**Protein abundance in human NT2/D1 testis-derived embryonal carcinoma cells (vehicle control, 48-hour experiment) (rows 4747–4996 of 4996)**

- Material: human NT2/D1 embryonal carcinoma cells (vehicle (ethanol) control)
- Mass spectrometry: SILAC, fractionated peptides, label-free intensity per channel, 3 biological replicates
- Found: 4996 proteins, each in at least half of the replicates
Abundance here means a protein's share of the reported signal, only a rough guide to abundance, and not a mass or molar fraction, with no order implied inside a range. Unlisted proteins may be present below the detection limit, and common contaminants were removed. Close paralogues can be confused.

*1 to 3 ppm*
- ACTR6 – Actin-related protein 6 [Q9GZN1]
- BICC1/ACOT1 – Protein bicaudal C homolog 1 [Q9H694]
- C1orf226 – Uncharacterized protein C1orf226 [A1L170]
- CCDC88C – Protein Daple [Q9P219]
- CORO2A – Coronin-2A [Q92828]
- DENND4C – DENN domain-containing protein 4C [Q5VZ89]
- EFHD2 – EF-hand domain-containing protein D2 [Q96C19]
- EIF2D – Eukaryotic translation initiation factor 2D [P41214]
- ELP5 – Elongator complex protein 5 [Q8TE02]
- FBXO16/CCL4L1 – F-box only protein 16 [Q8IX29]
- HEATR6 – HEAT repeat-containing protein 6 [Q6AI08]
- MITD1 – MIT domain-containing protein 1 [Q8WV92]
- MYBL2 – Myb-related protein B [P10244]
- PAIP2 – Polyadenylate-binding protein-interacting protein 2 [Q9BPZ3]
- PGGT1B – Geranylgeranyl transferase type-1 subunit beta [P53609]
- PI4KB – Phosphatidylinositol 4-kinase beta [Q9UBF8]
- PIK3R2 – Phosphatidylinositol 3-kinase regulatory subunit beta [O00459]
- PJA1 – E3 ubiquitin-protein ligase Praja-1 [Q8NG27]
- PKP4 – Plakophilin-4 [Q99569]
- RASSF8 – Ras association domain-containing protein 8 [Q8NHQ8]
- RPP14 – Ribonuclease P protein subunit p14 [O95059]
- SNTB2 – Beta-2-syntrophin [Q13425]
- SUSD2 – Sushi domain-containing protein 2 [Q9UGT4]
- TSR3 – 18S rRNA aminocarboxypropyltransferase [Q9UJK0]
- VWA5A – von Willebrand factor A domain-containing protein 5A [O00534]
- YTHDC2 – 3'-5' RNA helicase YTHDC2 [Q9H6S0]
- ZDHHC17 – Palmitoyltransferase ZDHHC17 [Q8IUH5]

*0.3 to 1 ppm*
- ABCC3 – ATP-binding cassette sub-family C member 3 [O15438]
- ABCC4 – ATP-binding cassette sub-family C member 4 [O15439]
- ACP6 – Lysophosphatidic acid phosphatase type 6 [Q9NPH0]
- ADA – Adenosine deaminase [P00813]
- AFG2A – ATPase family gene 2 protein homolog A [Q8NB90]
- AMMECR1L – AMMECR1-like protein [Q6DCA0]
- ANKRD11 – Ankyrin repeat domain-containing protein 11 [Q6UB99]
- ARHGAP19 – Rho GTPase-activating protein 19 [Q14CB8]
- ARHGAP21 – Rho GTPase-activating protein 21 [Q5T5U3]
- ATG9A – Autophagy-related protein 9A [Q7Z3C6]
- ATXN3 – Ataxin-3 [P54252]
- BMP2K – BMP-2-inducible protein kinase [Q9NSY1]
- BMPR1A – Bone morphogenetic protein receptor type-1A [P36894]
- BRCA1 – Breast cancer type 1 susceptibility protein [P38398]
- BRPF3 – Bromodomain and PHD finger-containing protein 3 [Q9ULD4]
- CABIN1 – Calcineurin-binding protein cabin-1 [Q9Y6J0]
- CAMK4 – Calcium/calmodulin-dependent protein kinase type IV [Q16566]
- CAPN15 – Calpain-15 [O75808]
- CASP7 – Caspase-7 [P55210]
- CASP8 – Caspase-8 [Q14790]
- CBX2 – Chromobox protein homolog 2 [Q14781]
- CCDC138 – Coiled-coil domain-containing protein 138 [Q96M89]
- CCNL2 – Cyclin-L2 [Q96S94]
- CDK5RAP1 – Mitochondrial tRNA methylthiotransferase CDK5RAP1 [Q96SZ6]
- CELF2 – CUGBP Elav-like family member 2 [O95319]
- CELSR2 – Cadherin EGF LAG seven-pass G-type receptor 2 [Q9HCU4]
- CENPE – Centromere-associated protein E [Q02224]
- CEP350 – Centrosome-associated protein 350 [Q5VT06]
- CHCHD6 – MICOS complex subunit MIC25 [Q9BRQ6]
- CHD6 – Chromodomain-helicase-DNA-binding protein 6 [Q8TD26]
- CHPF – Chondroitin sulfate synthase 2 [Q8IZ52]
- CHPF2 – Chondroitin sulfate glucuronyltransferase [Q9P2E5]
- CHST14 – Carbohydrate sulfotransferase 14 [Q8NCH0]
- CIZ1 – Cip1-interacting zinc finger protein [Q9ULV3]
- CKAP2 – Cytoskeleton-associated protein 2 [Q8WWK9]
- CLDND1 – Claudin domain-containing protein 1 [Q9NY35]
- CLGN – Calmegin [O14967]
- CLSTN1 – Calsyntenin-1 [O94985]
- CNTNAP1 – Contactin-associated protein 1 [P78357]
- DGCR8 – Microprocessor complex subunit DGCR8 [Q8WYQ5]
- DHRS7B – Dehydrogenase/reductase SDR family member 7B [Q6IAN0]
- DUSP11 – RNA/RNP complex-1-interacting phosphatase [O75319]
- EML2 – Echinoderm microtubule-associated protein-like 2 [O95834]
- EPHA4 – Ephrin type-A receptor 4 [P54764]
- EPS8 – Epidermal growth factor receptor kinase substrate 8 [Q12929]
- ESPL1 – Separin [Q14674]
- ETV3 – ETS translocation variant 3 [P41162]
- FAH – Fumarylacetoacetase [P16930]
- FAM114A1 – Protein NOXP20 [Q8IWE2]
- FAM171A2 – Protein FAM171A2 [A8MVW0]
- FAM234B – Protein FAM234B [A2RU67]
- FBXO44 – F-box only protein 44 [Q9H4M3]
- GCA – Grancalcin [P28676]
- GGT7 – Glutathione hydrolase 7 [Q9UJ14]
- GJC1 – Gap junction gamma-1 protein [P36383]
- GJD3/AP3B2 – Gap junction delta-3 protein [Q8N144]
- GNPTG – N-acetylglucosamine-1-phosphotransferase subunit gamma [Q9UJJ9]
- GON4L – GON-4-like protein [Q3T8J9]
- GPBP1L1 – Vasculin-like protein 1 [Q9HC44]
- GTPBP6 – Putative GTP-binding protein 6 [O43824]
- HPS6 – BLOC-2 complex member HPS6 [Q86YV9]
- IFT140 – Intraflagellar transport protein 140 homolog [Q96RY7]
- IPO13 – Importin-13 [O94829]
- IRAK1 – Interleukin-1 receptor-associated kinase 1 [P51617]
- IRS2 – Insulin receptor substrate 2 [Q9Y4H2]
- IRX2 – Iroquois-class homeodomain protein IRX-2 [Q9BZI1]
- KAT5 – Histone acetyltransferase KAT5 [Q92993]
- KDM5A – Lysine-specific demethylase 5A [P29375]
- KDM5B – Lysine-specific demethylase 5B [Q9UGL1]
- KIAA1671 – Uncharacterized protein KIAA1671 [Q9BY89]
- KMT2B – Histone-lysine N-methyltransferase 2B [Q9UMN6]
- KPTN – KICSTOR complex protein kaptin [Q9Y664]
- LRAT – Lecithin retinol acyltransferase [O95237]
- LRP8 – Low-density lipoprotein receptor-related protein 8 [Q14114]
- MALSU1 – Mitochondrial assembly of ribosomal large subunit protein 1 [Q96EH3]
- MAPK8 – Mitogen-activated protein kinase 8 [P45983]
- MAPK9 – Mitogen-activated protein kinase 9 [P45984]
- MCRS1 – Microspherule protein 1 [Q96EZ8]
- MED13L – Mediator of RNA polymerase II transcription subunit 13-like [Q71F56]
- MED30 – Mediator of RNA polymerase II transcription subunit 30 [Q96HR3]
- METTL21A – Protein N-lysine methyltransferase METTL21A [Q8WXB1]
- MEX3C – RNA-binding E3 ubiquitin-protein ligase MEX3C [Q5U5Q3]
- MID1IP1 – Mid1-interacting protein 1 [Q9NPA3]
- MPDZ – Multiple PDZ domain protein [O75970]
- MYH1/MYH2/MYH8/… – Myosin-1 [P12882]
- NAGA – Alpha-N-acetylgalactosaminidase [P17050]
- NARF – Nuclear prelamin A recognition factor [Q9UHQ1]
- NATD1 – Protein NATD1 [Q8N6N6]
- NCEH1 – Neutral cholesterol ester hydrolase 1 [Q6PIU2]
- NCOA3 – Nuclear receptor coactivator 3 [Q9Y6Q9]
- NDN – Necdin [Q99608]
- NEFM – Neurofilament medium polypeptide [P07197]
- NEPRO – Nucleolus and neural progenitor protein [Q6NW34]
- NET1 – Neuroepithelial cell-transforming gene 1 protein [Q7Z628]
- NPC1L1 – NPC1-like intracellular cholesterol transporter 1 [Q9UHC9]
- NR2C2 – Nuclear receptor subfamily 2 group C member 2 [P49116]
- NUBPL – Iron-sulfur cluster transfer protein NUBPL [Q8TB37]
- OSBPL6 – Oxysterol-binding protein-related protein 6 [Q9BZF3]
- PALM3 – Paralemmin-3 [A6NDB9]
- PAN2 – PAN2-PAN3 deadenylation complex catalytic subunit PAN2 [Q504Q3]
- PCDHB5/PCDHB7/PCDHB4/… – Protocadherin beta-5 [Q9Y5E4]
- PDZD8 – PDZ domain-containing protein 8 [Q8NEN9]
- PECR – Peroxisomal trans-2-enoyl-CoA reductase [Q9BY49]
- PHLDB2 – Pleckstrin homology-like domain family B member 2 [Q86SQ0]
- PJA2 – E3 ubiquitin-protein ligase Praja-2 [O43164]
- POLR3F – DNA-directed RNA polymerase III subunit RPC6 [Q9H1D9]
- POT1 – Protection of telomeres protein 1 [Q9NUX5]
- PPFIBP2 – Liprin-beta-2 [Q8ND30]
- PPP1R12C – Protein phosphatase 1 regulatory subunit 12C [Q9BZL4]
- PPP1R35 – Protein phosphatase 1 regulatory subunit 35 [Q8TAP8]
- PPP1R3F – Protein phosphatase 1 regulatory subunit 3F [Q6ZSY5]
- PRKAB1 – 5'-AMP-activated protein kinase subunit beta-1 [Q9Y478]
- PRKCA – Protein kinase C alpha type [P17252]
- PTPRA – Receptor-type tyrosine-protein phosphatase alpha [P18433]
- RANBP10 – Ran-binding protein 10 [Q6VN20]
- RAP2A – Ras-related protein Rap-2a [P10114]
- RAPGEF2 – Rap guanine nucleotide exchange factor 2 [Q9Y4G8]
- RBM23 – Probable RNA-binding protein 23 [Q86U06]
- RBSN – Rabenosyn-5 [Q9H1K0]
- RFWD3 – E3 ubiquitin-protein ligase RFWD3 [Q6PCD5]
- RGS14 – Regulator of G-protein signaling 14 [O43566]
- RNF167 – E3 ubiquitin-protein ligase RNF167 [Q9H6Y7]
- RPP25 – Ribonuclease P protein subunit p25 [Q9BUL9]
- RPS6KC1 – Ribosomal protein S6 kinase delta-1 [Q96S38]
- RRP36/ING2 – Ribosomal RNA processing protein 36 homolog [Q96EU6]
- RTL8C/RTL8A – Retrotransposon Gag-like protein 8C [A6ZKI3]
- SCAP – Sterol regulatory element-binding protein cleavage-activating protein [Q12770]
- SCPEP1 – Retinoid-inducible serine carboxypeptidase [Q9HB40]
- SENP8 – Sentrin-specific protease 8 [Q96LD8]
- SEPTIN3 – Neuronal-specific septin-3 [Q9UH03]
- SETMAR – Histone-lysine N-methyltransferase SETMAR [Q53H47]
- SEZ6L2 – Seizure 6-like protein 2 [Q6UXD5]
- SFRP1 – Secreted frizzled-related protein 1 [Q8N474]
- SH2B1 – SH2B adapter protein 1 [Q9NRF2]
- SHROOM3 – Protein Shroom3 [Q8TF72]
- SLC35E1 – Solute carrier family 35 member E1 [Q96K37]
- SLC35F1 – Solute carrier family 35 member F1 [Q5T1Q4]
- SLC39A1 – Zinc transporter ZIP1 [Q9NY26]
- SMTN – Smoothelin [P53814]
- SNAPC3 – snRNA-activating protein complex subunit 3 [Q92966]
- SNRNP48 – U11/U12 small nuclear ribonucleoprotein 48 kDa protein [Q6IEG0]
- SPATA13 – Spermatogenesis-associated protein 13 [Q96N96]
- SRSF8 – Serine/arginine-rich splicing factor 8 [Q9BRL6]
- ST7/ST7L – Suppressor of tumorigenicity 7 protein [Q9NRC1]
- STK3 – Serine/threonine-protein kinase 3 [Q13188]
- STX16 – Syntaxin-16 [O14662]
- STX17 – Syntaxin-17 [P56962]
- SYNJ1 – Synaptojanin-1 [O43426]
- TACC2 – Transforming acidic coiled-coil-containing protein 2 [O95359]
- TAOK2 – Serine/threonine-protein kinase TAO2 [Q9UL54]
- TBC1D2B – TBC1 domain family member 2B [Q9UPU7]
- TCP11L1 – T-complex protein 11-like protein 1 [Q9NUJ3]
- THG1L – Probable tRNA(His) guanylyltransferase [Q9NWX6]
- THNSL2 – Threonine synthase-like 2 [Q86YJ6]
- TMBIM6 – Bax inhibitor 1 [P55061]
- TMEM94 – Transmembrane protein 94 [Q12767]
- TMOD1 – Tropomodulin-1 [P28289]
- TRABD – TraB domain-containing protein [Q9H4I3]
- TRAF4 – TNF receptor-associated factor 4 [Q9BUZ4]
- TRAF5 – TNF receptor-associated factor 5 [O00463]
- TRAPPC11 – Trafficking protein particle complex subunit 11 [Q7Z392]
- TRIAP1 – TP53-regulated inhibitor of apoptosis 1 [O43715]
- TSNAXIP1/CCDC178 – Translin-associated factor X-interacting protein 1 [Q2TAA8]
- TSPAN4/CCDC30 – Tetraspanin-4 [O14817]
- TSPYL2 – Testis-specific Y-encoded-like protein 2 [Q9H2G4]
- TTC39C – Tetratricopeptide repeat protein 39C [Q8N584]
- TTF1 – Transcription termination factor 1 [Q15361]
- TUBE1 – Tubulin epsilon chain [Q9UJT0]
- TYRO3 – Tyrosine-protein kinase receptor TYRO3 [Q06418]
- UBE2U/FLRT2 – Ubiquitin-conjugating enzyme E2 U [Q5VVX9]
- UBR3 – E3 ubiquitin-protein ligase UBR3 [Q6ZT12]
- UIMC1 – BRCA1-A complex subunit RAP80 [Q96RL1]
- UNC13B – Protein unc-13 homolog B [O14795]
- UPP1 – Uridine phosphorylase 1 [Q16831]
- VANGL1 – Vang-like protein 1 [Q8TAA9]
- VPS11 – Vacuolar protein sorting-associated protein 11 homolog [Q9H270]
- VPS53 – Vacuolar protein sorting-associated protein 53 homolog [Q5VIR6]
- VRK3 – Serine/threonine-protein kinase VRK3 [Q8IV63]
- WDCP – WD repeat and coiled-coil-containing protein [Q9H6R7]
- WDR41 – WD repeat-containing protein 41 [Q9HAD4]
- WWC3 – Protein WWC3 [Q9ULE0]
- WWP2 – NEDD4-like E3 ubiquitin-protein ligase WWP2 [O00308]
- XRN1 – 5'-3' exoribonuclease 1 [Q8IZH2]
- ZBTB40/RNF227/ACTL10 – Zinc finger and BTB domain-containing protein 40 [Q9NUA8]
- ZDHHC13 – Palmitoyltransferase ZDHHC13 [Q8IUH4]
- ZDHHC20 – Palmitoyltransferase ZDHHC20 [Q5W0Z9]
- ZKSCAN8 – Zinc finger protein with KRAB and SCAN domains 8 [Q15776]
- ZNF22 – Zinc finger protein 22 [P17026]
- ZNF3 – Zinc finger protein 3 [P17036]
- ZNF384 – Zinc finger protein 384 [Q8TF68]
- ZNF43/GNLY – Zinc finger protein 43 [P17038]
- ZNF451 – E3 SUMO-protein ligase ZNF451 [Q9Y4E5]
- ZNF668 – Zinc finger protein 668 [Q96K58]
- ZNF773/ZNF134/ZNF211 – Zinc finger protein 773 [Q6PK81]

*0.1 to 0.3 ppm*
- ACOX3 – Peroxisomal acyl-coenzyme A oxidase 3 [O15254]
- APBB1 – Amyloid beta precursor protein binding family B member 1 [O00213]
- ATF6B – Cyclic AMP-dependent transcription factor ATF-6 beta [Q99941]
- CALCOCO2 – Calcium-binding and coiled-coil domain-containing protein 2 [Q13137]
- CAND2 – Cullin-associated NEDD8-dissociated protein 2 [O75155]
- ELL – RNA polymerase II elongation factor ELL [P55199]
- ENDOD1 – Endonuclease domain-containing 1 protein [O94919]
- FAM219A – Protein FAM219A [Q8IW50]
- FEM1A – Protein fem-1 homolog A [Q9BSK4]
- IFT172 – Intraflagellar transport protein 172 homolog [Q9UG01]
- IQCB1 – IQ calmodulin-binding motif-containing protein 1 [Q15051]
- IQSEC1 – IQ motif and SEC7 domain-containing protein 1 [Q6DN90]
- MAP4K2 – Mitogen-activated protein kinase kinase kinase kinase 2 [Q12851]
- MT1F – Metallothionein-1F [P04733]
- MYCBP2 – E3 ubiquitin-protein ligase MYCBP2 [O75592]
- NEIL2 – Endonuclease 8-like 2 [Q969S2]
- NOL12 – Nucleolar protein 12 [Q9UGY1]
- PRPF40B – Pre-mRNA-processing factor 40 homolog B [Q6NWY9]
- RBM41 – RNA-binding protein 41 [Q96IZ5]
- RSPRY1 – RING finger and SPRY domain-containing protein 1 [Q96DX4]
- SLC12A9 – Solute carrier family 12 member 9 [Q9BXP2]
- SNCG – Gamma-synuclein [O76070]
- SNX18 – Sorting nexin-18 [Q96RF0]
- STYX – Serine/threonine/tyrosine-interacting protein [Q8WUJ0]
- THEMIS2 – Protein THEMIS2 [Q5TEJ8]
- TRIO – Triple functional domain protein [O75962]
- UTF1 – Undifferentiated embryonic cell transcription factor 1 [Q5T230]
- ZNF609 – Zinc finger protein 609 [O15014]

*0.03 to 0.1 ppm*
- VGF – Neurosecretory protein VGF [O15240]